== Hexachlorobenzene ==

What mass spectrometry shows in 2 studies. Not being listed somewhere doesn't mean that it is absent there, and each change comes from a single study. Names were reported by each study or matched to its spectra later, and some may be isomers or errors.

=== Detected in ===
  visceral adipose tissue (Homo sapiens) | 1 study
  liver (Homo sapiens) | 1 study
  subcutaneous adipose tissue (Homo sapiens) | 1 study
  blood serum (Homo sapiens) | 1 study

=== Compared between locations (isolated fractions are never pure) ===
  liver vs visceral adipose tissue, in Homo sapiens: 5.5-fold lower (n=11)